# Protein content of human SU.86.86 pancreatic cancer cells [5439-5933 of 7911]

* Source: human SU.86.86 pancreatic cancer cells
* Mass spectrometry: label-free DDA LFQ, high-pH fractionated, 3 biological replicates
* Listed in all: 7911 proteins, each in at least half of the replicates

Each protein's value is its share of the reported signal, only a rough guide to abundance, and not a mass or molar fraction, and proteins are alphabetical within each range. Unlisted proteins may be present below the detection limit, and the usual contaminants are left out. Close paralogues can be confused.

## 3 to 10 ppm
* Alpha- and gamma-adaptin-binding protein p34 (AAGAB)
* Phospholipid-transporting ATPase ABCA3 (ABCA3)
* ATP-binding cassette sub-family C member 10 (ABCC10)
* Lysosomal cobalamin transporter ABCD4 (ABCD4)
* Alpha/beta hydrolase domain-containing protein 17A (ABHD17A)
* Acyl-CoA dehydrogenase family member 10 (ACAD10)
* Actin-related protein 6 (ACTR6)
* Acylphosphatase-1 (ACYP1)
* Arf-GAP with dual PH domain-containing protein 1 (ADAP1)
* Double-stranded RNA-specific editase 1 (ADARB1)
* AarF domain-containing protein kinase 1 (ADCK1)
* AFG1-like ATPase (AFG1L)
* N(4)-(beta-N-acetylglucosaminyl)-L-asparaginase (AGA)
* Transcription factor Gibbin (AHDC1)
* A-kinase anchor protein 10, mitochondrial (AKAP10)
* AKT-interacting protein (AKTIP)
* Aldehyde dehydrogenase family 3 member B1 (ALDH3B1)
* UDP-N-acetylglucosamine transferase subunit ALG13 (ALG13)
* Activating molecule in BECN1-regulated autophagy protein 1 (AMBRA1)
* Amphoterin-induced protein 2 (AMIGO2)
* Anaphase-promoting complex subunit 10 (ANAPC10)
* Ankyrin repeat and IBR domain-containing protein 1 (ANKIB1)
* AP-1 complex-associated regulatory protein (AP1AR)
* AP-1 complex subunit sigma-2 (AP1S2)
* AP-1 complex subunit sigma-3 (AP1S3)
* AP-3 complex subunit sigma-2 (AP3S2)
* Apoptotic protease-activating factor 1 (APAF1)
* Gamma-secretase subunit APH-1A (APH1A)
* Apolipoprotein L3 (APOL3)
* Arf-GAP with Rho-GAP domain, ANK repeat and PH domain-containing protein 3 (ARAP3)
* Rho GTPase-activating protein 27 (ARHGAP27)
* Rho GTPase-activating protein 45 (ARHGAP45)
* Rho guanine nucleotide exchange factor 11 (ARHGEF11)
* Rho guanine nucleotide exchange factor 28 (ARHGEF28)
* Rho guanine nucleotide exchange factor 40 (ARHGEF40)
* AT-rich interactive domain-containing protein 3B (ARID3B)
* E3 ubiquitin-protein ligase ARIH2 (ARIH2)
* Protein ARK2N (ARK2N)
* ADP-ribosylation factor-like protein 3 (ARL3)
* ADP-ribosylation factor-like protein 6-interacting protein 6 (ARL6IP6)
* ADP-ribosylation factor-like protein 8B (ARL8B)
* Armadillo repeat-containing protein 6 (ARMC6)
* Armadillo repeat-containing X-linked protein 1 (ARMCX1)
* cAMP-regulated phosphoprotein 19 (ARPP19)
* Beta-arrestin-1 (ARRB1)
* Arylsulfatase B (ARSB)
* Arylsulfatase D (ARSD)
* Arf-GAP with SH3 domain, ANK repeat and PH domain-containing protein 2 (ASAP2)
* ASNSD1 upstream open reading frame protein (ASDURF)
* ATPase family AAA domain-containing protein 2B (ATAD2B)
* ATPase family AAA domain-containing protein 5 (ATAD5)
* Cyclic AMP-dependent transcription factor ATF-7 (ATF7)
* Autophagy-related protein 13 (ATG13)
* Cysteine protease ATG4B (ATG4B)
* Atrophin-1 (ATN1)
* Phospholipid-transporting ATPase IC (ATP8B1)
* Attractin (ATRN)
* Ataxin-3 (ATXN3)
* Beta-1,3-galactosyltransferase 6 (B3GALT6)
* Beta-1,4-galactosyltransferase 3 (B4GALT3)
* Beta-1,4-galactosyltransferase 4 (B4GALT4)
* BAG family molecular chaperone regulator 4 (BAG4)
* Ubiquitin carboxyl-terminal hydrolase BAP1 (BAP1)
* Breast cancer anti-estrogen resistance protein 3 (BCAR3)
* Beclin-1 (BECN1)
* Protein bicaudal D homolog 1 (BICD1)
* Bridging integrator 3 (BIN3)
* Baculoviral IAP repeat-containing protein 5 (BIRC5)
* Bleomycin hydrolase (BLMH)
* Basic helix-loop-helix ARNT-like protein 2 (BMAL2)
* BLOC-1-related complex subunit 6 (BORCS6)
* UPF0449 protein C19orf25 (C19orf25)
* Uncharacterized protein C1orf122 (C1orf122)
* Uncharacterized protein C6orf47 (C6orf47)
* Calcium-binding and coiled-coil domain-containing protein 2 (CALCOCO2)
* Calreticulin-3 (CALR3)
* Calpain-5 (CAPN5)
* Caspase-1 (CASP1)
* Caspase-4 (CASP4)
* E3 ubiquitin-protein ligase CBL (CBL)
* Coiled-coil domain-containing protein 127 (CCDC127)
* Coiled-coil domain-containing protein 97 (CCDC97)
* Cyclin-C (CCNC)
* Cyclin-T2 (CCNT2)
* Translation initiation factor eIF2 assembly protein (CDC123)
* Cyclin-dependent kinase 19 (CDK19)
* Cerebellar degeneration-related protein 2 (CDR2)
* Centromere protein H (CENPH)
* Centromere protein K (CENPK)
* Centrosomal protein of 135 kDa (CEP135)
* Centrosome-associated protein 350 (CEP350)
* Centrosomal protein of 55 kDa (CEP55)
* Ceramide transfer protein (CERT1)
* Chromodomain-helicase-DNA-binding protein 6 (CHD6)
* Charged multivesicular body protein 1a (CHMP1A)
* Charged multivesicular body protein 1b (CHMP1B)
* Charged multivesicular body protein 4c (CHMP4C)
* Chondroitin sulfate glucuronyltransferase (CHPF2)
* CDGSH iron-sulfur domain-containing protein 3, mitochondrial (CISD3)
* CAP-Gly domain-containing linker protein 4 (CLIP4)
* Battenin (CLN3)
* Calsyntenin-3 (CLSTN3)
* COX assembly mitochondrial protein homolog (CMC1)
* CKLF-like MARVEL transmembrane domain-containing protein 4 (CMTM4)
* CKLF-like MARVEL transmembrane domain-containing protein 7 (CMTM7)
* Cordon-bleu protein-like 1 (COBLL1)
* COMM domain-containing protein 1 (COMMD1)
* COMM domain-containing protein 5 (COMMD5)
* Cytochrome c oxidase assembly protein COX16 homolog, mitochondrial (COX16)
* Capping protein-inhibiting regulator of actin dynamics (CRACD)
* EF-hand calcium-binding domain-containing protein 4A (CRACR2B)
* Cysteine-rich protein 2 (CRIP2)
* CTD nuclear envelope phosphatase 1 (CTDNEP1)
* CTTNBP2 N-terminal-like protein (CTTNBP2NL)
* Cytochrome P450 3A5 (CYP3A5)
* Cytochrome P450 4F3 (CYP4F3)
* Cytochrome P450 7B1 (CYP7B1)
* Cytohesin-1 (CYTH1)
* D-2-hydroxyglutarate dehydrogenase, mitochondrial (D2HGDH)
* DDB1- and CUL4-associated factor 11 (DCAF11)
* DDB1- and CUL4-associated factor 5 (DCAF5)
* mRNA-decapping enzyme 1B (DCP1B)
* ATP-dependent RNA helicase DDX19B (DDX19B)
* DENN domain-containing protein 10 (DENND10/DENND10P1)
* Integral membrane protein DGCR2/IDD (DGCR2)
* Disco-interacting protein 2 homolog A (DIP2A)
* DIS3-like exonuclease 2 (DIS3L2)
* Dickkopf-related protein 3 (DKK3)
* Distal membrane-arm assembly complex protein 2 (DMAC2)
* DNL-type zinc finger protein (DNLZ)
* UDP-N-acetylglucosamine--dolichyl-phosphate N-acetylglucosaminephosphotransferase (DPAGT1)
* Probable C-mannosyltransferase DPY19L4 (DPY19L4)
* D-aminoacyl-tRNA deacylase 1 (DTD1)
* RNA/RNP complex-1-interacting phosphatase (DUSP11)
* Segment polarity protein dishevelled homolog DVL-1 (DVL1/DVL1P1)
* Egl nine homolog 1 (EGLN1)
* EH domain-containing protein 3 (EHD3)
* Probable RNA-binding protein EIF1AD (EIF1AD)
* Eukaryotic translation initiation factor 4E transporter (EIF4ENIF1)
* Very long chain fatty acid elongase 7 (ELOVL7)
* Cytosolic endo-beta-N-acetylglucosaminidase (ENGASE)
* Ectonucleoside triphosphate diphosphohydrolase 4 (ENTPD4)
* Enhancer of polycomb homolog 2 (EPC2)
* Ephrin type-A receptor 1 (EPHA1)
* Epidermal growth factor receptor kinase substrate 8-like protein 1 (EPS8L1)
* Epidermal growth factor receptor kinase substrate 8-like protein 3 (EPS8L3)
* DNA excision repair protein ERCC-1 (ERCC1)
* DNA excision repair protein ERCC-6 (ERCC6)
* 3'-5' exoribonuclease 1 (ERI1)
* Espin (ESPN)
* Protein FAM107B (FAM107B)
* Uncharacterized protein FAM241A (FAM241A)
* Protein FAM32A (FAM32A)
* Protein FAM98C (FAM98C)
* Tumor necrosis factor receptor superfamily member 6 (FAS)
* F-box only protein 2 (FBXO2)
* F-box only protein 28 (FBXO28)
* Fermitin family homolog 1 (FERMT1)
* Fibroblast growth factor 2 (FGF2)
* Ribitol 5-phosphate transferase FKRP (FKRP)
* FLYWCH-type zinc finger-containing protein 1 (FLYWCH1)
* Hepatocyte nuclear factor 3-beta (FOXA2)
* Forkhead box protein M1 (FOXM1)
* FERM domain-containing protein 5 (FRMD5)
* Tyrosine-protein kinase Fyn (FYN)
* GATA zinc finger domain-containing protein 1 (GATAD1)
* Grancalcin (GCA)
* Gem-associated protein 6 (GEMIN6)
* FAD-linked sulfhydryl oxidase ALR (GFER)
* DNA replication complex GINS protein PSF1 (GINS1)
* DNA replication complex GINS protein PSF2 (GINS2)
* PDZ domain-containing protein GIPC2 (GIPC2)
* ARF GTPase-activating protein GIT2 (GIT2)
* Gap junction alpha-8 protein (GJA8)
* Glioma pathogenesis-related protein 1 (GLIPR1)
* Guanine nucleotide-binding protein subunit alpha-15 (GNA15)
* Golgi phosphoprotein 3-like (GOLPH3L)
* Protein GPR107 (GPR107)
* G-protein coupled receptor 39 (GPR39)
* G-protein coupled receptor family C group 5 member C (GPRC5C)
* Glutathione peroxidase 1 (GPX1)
* Protein Aster-B (GRAMD1B)
* Protein Aster-C (GRAMD1C)
* GRAM domain-containing protein 4 (GRAMD4)
* Growth factor receptor-bound protein 7 (GRB7)
* Glutamate receptor ionotropic, NMDA 2A (GRIN2A)
* Gasdermin-B (GSDMB)
* Gasdermin-D (GSDMD)
* Glycogen synthase kinase-3 alpha (GSK3A)
* Maleylacetoacetate isomerase (GSTZ1)
* Transcription initiation factor IIA subunit 2 (GTF2A2)
* GTP-binding protein 2 (GTPBP2)
* Serine/threonine-protein kinase haspin (HASPIN)
* HAUS augmin-like complex subunit 6 (HAUS6)
* Host cell factor 2 (HCFC2)
* Guanosine-3',5'-bis(diphosphate) 3'-pyrophosphohydrolase MESH1 (HDDC3)
* Homocysteine-responsive endoplasmic reticulum-resident ubiquitin-like domain member 2 protein (HERPUD2)
* Protein HGH1 homolog (HGH1)
* Histamine N-methyltransferase (HNMT)
* Homer protein homolog 1 (HOMER1)
* BLOC-2 complex member HPS3 (HPS3)
* BLOC-2 complex member HPS6 (HPS6)
* Iron-sulfur cluster co-chaperone protein HscB (HSCB)
* Interferon alpha-inducible protein 27, mitochondrial (IFI27)
* Interferon-related developmental regulator 1 (IFRD1)
* Immunoglobulin superfamily member 3 (IGSF3)
* SOSS complex subunit C (INIP)
* INO80 complex subunit D (INO80D)
* Integrator complex subunit 15 (INTS15)
* IQ motif and SEC7 domain-containing protein 1 (IQSEC1)
* Interleukin-1 receptor-associated kinase 3 (IRAK3)
* Interferon regulatory factor 2 (IRF2)
* Interferon-stimulated gene 20 kDa protein (ISG20)
* Histone acetyltransferase KAT2A (KAT2A)
* Small conductance calcium-activated potassium channel protein 3 (KCNN3)
* BTB/POZ domain-containing protein KCTD3 (KCTD3)
* ER lumen protein-retaining receptor 1 (KDELR1)
* Keratinocyte differentiation factor 1 (KDF1)
* Lysine-specific demethylase 2B (KDM2B)
* Lysine-specific demethylase 5B (KDM5B)
* Kinesin-like protein KIF15 (KIF15)
* Kinesin-like protein KIF18B (KIF18B)
* Kinesin-like protein KIF3A (KIF3A)
* Krueppel-like factor 16 (KLF16)
* Histone-lysine N-methyltransferase 2D (KMT2D)
* Protein KTI12 homolog (KTI12)
* La-related protein 6 (LARP6)
* Lipid droplet assembly factor 1 (LDAF1)
* LETM1 domain-containing protein 1 (LETMD1)
* Leucine-rich repeat-containing G-protein coupled receptor 4 (LGR4)
* LIM domain kinase 2 (LIMK2)
* Limb region 1 protein homolog (LMBR1)
* LON peptidase N-terminal domain and RING finger protein 2 (LONRF2)
* Protein-lysine 6-oxidase (LOX)
* Acyl-CoA:lysophosphatidylglycerol acyltransferase 1 (LPGAT1)
* Phosphatidate phosphatase LPIN1 (LPIN1)
* Leucine-rich repeat and fibronectin type-III domain-containing protein 4 (LRFN4)
* Ligand-dependent nuclear receptor-interacting factor 1 (LRIF1)
* Low-density lipoprotein receptor-related protein 5 (LRP5)
* Leucine-rich repeat-containing protein 42 (LRRC42)
* Volume-regulated anion channel subunit LRRC8B (LRRC8B)
* Leucine-rich repeat neuronal protein 4 (LRRN4)
* U6 snRNA-associated Sm-like protein LSm1 (LSM1)
* Latent-transforming growth factor beta-binding protein 4 (LTBP4)
* MAP kinase-activating death domain protein (MADD)
* Mastermind-like protein 2 (MAML2)
* Mannosyl-oligosaccharide 1,2-alpha-mannosidase IA (MAN1A1)
* Alpha-mannosidase 2C1 (MAN2C1)
* Mitogen-activated protein kinase 8 (MAPK8)
* Microtubule-associated protein RP/EB family member 2 (MAPRE2)
* Microtubule-associated protein RP/EB family member 3 (MAPRE3)
* E3 ubiquitin-protein ligase MARCHF6 (MARCHF6)
* Methyl-CpG-binding domain protein 4 (MBD4)
* Muscleblind-like protein 2 (MBNL2)
* Membrane-bound glycerophospholipid O-acyltransferase 2 (MBOAT2)
* Mitochondrial calcium uniporter regulator 1 (MCUR1)
* Nuclear protein MDM1 (MDM1)
* Mediator of RNA polymerase II transcription subunit 18 (MED18)
* Mediator of RNA polymerase II transcription subunit 9 (MED9)
* Lysosomal dipeptide transporter MFSD1 (MFSD1)
* Major facilitator superfamily domain-containing protein 3 (MFSD3)
* MHC class I polypeptide-related sequence B (MICB)
* MICOS complex subunit MIC10 (MICOS10)
* Protein Mis18-alpha (MIS18A)
* Interstitial collagenase (MMP1)
* Matrix metalloproteinase-15 (MMP15)
* MOB kinase activator 2 (MOB2)
* M-phase-specific PLK1-interacting protein (MPLKIP)
* Methylthioribose-1-phosphate isomerase (MRI1)
* Large ribosomal subunit protein bL35m (MRPL35)
* Large ribosomal subunit protein mL51 (MRPL51)
* Methylsterol monooxygenase 1 (MSMO1)
* Mitochondrial peptide methionine sulfoxide reductase (MSRA)
* Protein misato homolog 1 (MSTO1)
* Methenyltetrahydrofolate synthase domain-containing protein (MTHFSD)
* Phosphatidylinositol-3-phosphate phosphatase MTMR1 (MTMR1)
* Phosphatidylinositol-3,5-bisphosphate 3-phosphatase MTMR2 (MTMR2)
* Mevalonate kinase (MVK)
* Matrix-remodeling-associated protein 7 (MXRA7)
* Myeloid differentiation primary response protein MyD88 (MYD88)
* Myogenesis-regulating glycosidase (MYORG)
* NEDD4-binding protein 1 (N4BP1)
* N-alpha-acetyltransferase 30 (NAA30)
* Neuron navigator 1 (NAV1)
* Neuropilin and tolloid-like protein 2 (NETO2)
* Nuclear factor of activated T-cells 5 (NFAT5)
* Nuclear factor of activated T-cells, cytoplasmic 1 (NFATC1)
* NF-kappa-B inhibitor beta (NFKBIB)
* GTPase NRas (NRAS)
* E3 SUMO-protein ligase NSE2 (NSMCE2)
* NEDD8 ultimate buster 1 (NUB1)
* Cytosolic Fe-S cluster assembly factor NUBP1 (NUBP1)
* Iron-sulfur cluster transfer protein NUBPL (NUBPL)
* U8 snoRNA-decapping enzyme (NUDT16)
* Diphosphoinositol polyphosphate phosphohydrolase 1 (NUDT3)
* FMR1-interacting protein NUFIP1 (NUFIP1)
* Dehydrodolichyl diphosphate synthase complex subunit NUS1 (NUS1)
* Nucleoredoxin (NXN)
* 2'-5'-oligoadenylate synthase 2 (OAS2)
* Obscurin-like protein 1 (OBSL1)
* Origin recognition complex subunit 1 (ORC1)
* ORM1-like protein 1 (ORMDL1)
* POZ-, AT hook-, and zinc finger-containing protein 1 (PATZ1)
* PCNA-associated factor (PCLAF)
* Retinal rod rhodopsin-sensitive cGMP 3',5'-cyclic phosphodiesterase subunit delta (PDE6D)
* [Pyruvate dehydrogenase (acetyl-transferring)] kinase isozyme 1, mitochondrial (PDK1)
* PDZ and LIM domain protein 2 (PDLIM2)
* [Pyruvate dehydrogenase [acetyl-transferring]]-phosphatase 2, mitochondrial (PDP2)
* Protein PET100 homolog, mitochondrial (PET100)
* 6-phosphofructo-2-kinase/fructose-2,6-bisphosphatase 3 (PFKFB3)
* GPI-N-acetylgalactosamine transferase PGAP4 (PGAP4)
* PDCD10 and GCKIII kinases-associated protein 1 (PGCKA1)
* Phosphatase and actin regulator 4 (PHACTR4)
* PHD finger protein 20-like protein 1 (PHF20L1)
* Phosphorylase b kinase regulatory subunit beta (PHKB)
* Phytanoyl-CoA dioxygenase, peroxisomal (PHYH)
* E3 SUMO-protein ligase PIAS4 (PIAS4)
* Progesterone-induced-blocking factor 1 (PIBF1)
* Phospholipase D2 (PLD2)
* Pleckstrin homology domain-containing family F member 2 (PLEKHF2)
* Plexin-A2 (PLXNA2)
* Arginine/serine-rich protein PNISR (PNISR)
* Patatin-like phospholipase domain-containing protein 4 (PNPLA4)
* DNA-directed RNA polymerases I, II, and III subunit RPABC2 (POLR2F)
* DNA-directed RNA polymerases I, II, and III subunit RPABC4 (POLR2K)
* DNA-directed RNA polymerase III subunit RPC6 (POLR3F)
* Nuclear envelope pore membrane protein POM 121C (POM121C)
* Protein O-linked-mannose beta-1,4-N-acetylglucosaminyltransferase 2 (POMGNT2)
* Ribonuclease P protein subunit p29 (POP4)
* Ribonuclease P/MRP protein subunit POP5 (POP5)
* Protein-serine O-palmitoleoyltransferase porcupine (PORCN)
* Protein phosphatase 1 regulatory subunit 12C (PPP1R12C)
* Protein phosphatase inhibitor 2 (PPP1R2)
* Neurabin-1 (PPP1R9A)
* Serine/threonine-protein phosphatase 2A catalytic subunit alpha isoform (PPP2CA)
* cAMP-dependent protein kinase catalytic subunit gamma (PRKACG)
* Pre-mRNA-processing factor 40 homolog B (PRPF40B)
* Serine protease 23 (PRSS23)
* Phosphoribosyltransferase domain-containing protein 1 (PRTFDC1)
* Protein prune homolog 2 (PRUNE2)
* PH and SEC7 domain-containing protein 3 (PSD3)
* Presenilin-2 (PSEN2)
* Prostaglandin E synthase (PTGES)
* Receptor-type tyrosine-protein phosphatase O (PTPRO)
* Uncharacterized protein FLJ45252 (Q6ZSR9)
* Ras-related protein Rab-36 (RAB36)
* Ras-related protein Rab-3C (RAB3C)
* Rab GTPase-binding effector protein 2 (RABEP2)
* Cell cycle checkpoint protein RAD17 (RAD17)
* E3 ubiquitin-protein ligase RAD18 (RAD18)
* RAD51-associated protein 1 (RAD51AP1)
* RAF proto-oncogene serine/threonine-protein kinase (RAF1)
* Ral GTPase-activating protein subunit alpha-1 (RALGAPA1)
* Ras association domain-containing protein 7 (RASSF7)
* Probable RNA-binding protein 23 (RBM23)
* RNA-binding protein 38 (RBM38)
* ATP-dependent DNA helicase Q4 (RECQL4)
* DNA-binding protein REPIN1 (REPIN1)
* Transcription factor RFX3 (RFX3)
* Regulatory factor X-associated protein (RFXAP)
* Rhomboid domain-containing protein 2 (RHBDD2)
* Inactive rhomboid protein 1 (RHBDF1)
* Serine/threonine-protein kinase RIO2 (RIOK2)
* Receptor-interacting serine/threonine-protein kinase 2 (RIPK2)
* Rho-related GTP-binding protein RhoE (RND3)
* E3 ubiquitin-protein ligase RNF220 (RNF220)
* E3 ubiquitin-protein ligase RNF25 (RNF25)
* E3 ubiquitin-protein ligase RNF31 (RNF31)
* RNA-binding region-containing protein 3 (RNPC3)
* Pseudouridylate synthase RPUSD4, mitochondrial (RPUSD4)
* Runt-related transcription factor 2 (RUNX2)
* Serum amyloid A-2 protein (SAA2)
* Sacsin (SACS)
* DNA-binding protein SATB1 (SATB1)
* Syntenin-2 (SDCBP2)
* Serpin B8 (SERPINB8)
* Serpin B9 (SERPINB9)
* Histone-lysine N-methyltransferase SETD1A (SETD1A)
* Vesicle transport protein SFT2B (SFT2D2)
* Vesicle transport protein SFT2C (SFT2D3)
* Small G protein signaling modulator 3 (SGSM3)
* Sedoheptulokinase (SHPK)
* Signal-induced proliferation-associated protein 1 (SIPA1)
* NAD-dependent protein deacylase sirtuin-5, mitochondrial (SIRT5)
* NAD-dependent protein deacylase sirtuin-6 (SIRT6)
* Natural resistance-associated macrophage protein 2 (SLC11A2)
* Solute carrier family 15 member 4 (SLC15A4)
* Sialin (SLC17A5)
* Reduced folate transporter (SLC19A1)
* Glucose-6-phosphate exchanger SLC37A4 (SLC37A4)
* Solute carrier family 49 member 4 (SLC49A4)
* Solute carrier family 4 member 11 (SLC4A11)
* Sodium/myo-inositol cotransporter (SLC5A3)
* Sodium-dependent neutral amino acid transporter B(0)AT2 (SLC6A15)
* Sodium/hydrogen exchanger 1 (SLC9A1)
* Solute carrier organic anion transporter family member 2A1 (SLCO2A1)
* Solute carrier organic anion transporter family member 3A1 (SLCO3A1)
* Nonsense-mediated mRNA decay factor SMG7 (SMG7)
* Sphingomyelin phosphodiesterase (SMPD1)
* E3 ubiquitin-protein ligase SMURF2 (SMURF2)
* SNARE-associated protein Snapin (SNAPIN)
* Sorting nexin-15 (SNX15)
* Sorting nexin-18 (SNX18)
* Sorbin and SH3 domain-containing protein 1 (SORBS1)
* Ankyrin repeat domain-containing protein SOWAHC (SOWAHC)
* Spastin (SPAST)
* Spermatogenesis-associated serine-rich protein 2 (SPATS2)
* SLIT-ROBO Rho GTPase-activating protein 1 (SRGAP1)
* SLIT-ROBO Rho GTPase-activating protein 2 (SRGAP2)
* Sulfiredoxin-1 (SRXN1)
* StAR-related lipid transfer protein 7, mitochondrial (STARD7)
* Signal transducer and activator of transcription 2 (STAT2)
* Signal transducer and activator of transcription 5B (STAT5B)
* Stimulator of interferon genes protein (STING1)
* Transcription factor SPT20 homolog (SUPT20H)
* Synaptopodin (SYNPO)
* Synaptotagmin-5 (SYT5)
* Transforming acidic coiled-coil-containing protein 2 (TACC2)
* Transcription initiation factor TFIID subunit 1 (TAF1)
* TATA box-binding protein-associated factor RNA polymerase I subunit A (TAF1A)
* TATA box-binding protein-associated factor RNA polymerase I subunit C (TAF1C)
* Transcription initiation factor TFIID subunit 9B (TAF9B)
* Transgelin-3 (TAGLN3)
* Serine/threonine-protein kinase TAO2 (TAOK2)
* tRNA (guanosine(18)-2'-O)-methyltransferase TARBP1 (TARBP1)
* TBC1 domain family member 2B (TBC1D2B)
* TBC domain-containing protein kinase-like protein (TBCK)
* Transcription factor AP-2-delta (TFAP2D)
* tRNA (32-2'-O)-methyltransferase regulator THADA (THADA)
* tRNA (guanine(6)-N(2))-methyltransferase THUMP3 (THUMPD3)
* Tigger transposable element-derived protein 1 (TIGD1)
* Thymidine kinase 2, mitochondrial (TK2)
* Serine/threonine-protein kinase tousled-like 1 (TLK1)
* Toll-like receptor 3 (TLR3)
* Translation machinery-associated protein 7 (TMA7)
* Transmembrane protein 106C (TMEM106C)
* Complex I assembly factor TMEM126B, mitochondrial (TMEM126B)
* BOS complex subunit TMEM147 (TMEM147)
* Transmembrane protein 179B (TMEM179B)
* Transmembrane protein 35B (TMEM35B)
* Transmembrane protein 39A (TMEM39A)
* Transmembrane protein 50A (TMEM50A)
* Activated CDC42 kinase 1 (TNK2)
* TOM1-like protein 2 (TOM1L2)
* E3 ubiquitin-protein ligase TRAF7 (TRAF7)
* Trafficking protein particle complex subunit 1 (TRAPPC1)
* Trafficking protein particle complex subunit 10 (TRAPPC10)
* Trafficking protein particle complex subunit 12 (TRAPPC12)
* Trafficking protein particle complex subunit 5 (TRAPPC5)
* Tripartite motif-containing protein 26 (TRIM26)
* Transient receptor potential cation channel subfamily M member 4 (TRPM4)
* Transient receptor potential cation channel subfamily M member 7 (TRPM7)
* tRNA-splicing endonuclease subunit Sen54 (TSEN54)
* Tsukushi (TSKU)
* Tetraspanin-1 (TSPAN1)
* Tetratricopeptide repeat protein 14 (TTC14)
* Tetratricopeptide repeat protein 7B (TTC7B)
* Gamma-tubulin complex component 4 (TUBGCP4)
* Tumor suppressor candidate 2 (TUSC2)
* S-adenosyl-L-methionine-dependent tRNA 4-demethylwyosine synthase TYW1 (TYW1/TYW1B)
* Ubiquitin-conjugating enzyme E2 G1 (UBE2G1)
* Ubiquitin-conjugating enzyme E2 Z (UBE2Z)
* Ubiquitin-like protein 5 (UBL5)
* Ubiquitin-like protein 7 (UBL7)
* Ubinuclein-1 (UBN1)
* Ubiquitin domain-containing protein 1 (UBTD1)
* Uridine-cytidine kinase-like 1 (UCKL1)
* Regulator of nonsense transcripts 3B (UPF3B)
* Ubiquitin carboxyl-terminal hydrolase 32 (USP32)
* Vesicle-associated membrane protein 4 (VAMP4)
* Vascular endothelial zinc finger 1 (VEZF1)
* Villin-like protein (VILL)
* Vacuolar protein-sorting-associated protein 36 (VPS36)
* Vacuolar protein sorting-associated protein 37A (VPS37A)
* Vam6/Vps39-like protein (VPS39)
* Vacuolar protein sorting-associated protein 54 (VPS54)
* WASH complex subunit 2A (WASHC2A)
* GATOR2 complex protein WDR59 (WDR59)
* WD repeat-containing protein 62 (WDR62)
* WD repeat domain-containing protein 83 (WDR83)
* Wee1-like protein kinase (WEE1)
* WAS/WASL-interacting protein family member 2 (WIPF2)
* WD repeat domain phosphoinositide-interacting protein 2 (WIPI2)
* Bifunctional 3'-5' exonuclease/ATP-dependent helicase WRN (WRN)
* Protein YIF1A (YIF1A)
* Zinc finger CCHC domain-containing protein 9 (ZCCHC9)
* Palmitoyltransferase ZDHHC7 (ZDHHC7)
* Zinc finger homeobox protein 3 (ZFHX3)
* Zinc finger protein 64 (ZFP64)
* Zinc finger protein 280D (ZNF280D)
* E3 SUMO-protein ligase ZNF451 (ZNF451)
* Zinc finger protein 579 (ZNF579)
* Zinc finger protein 888 (ZNF888)
* Zinc finger HIT domain-containing protein 2 (ZNHIT2)
* Protein zyg-11 homolog B (ZYG11B)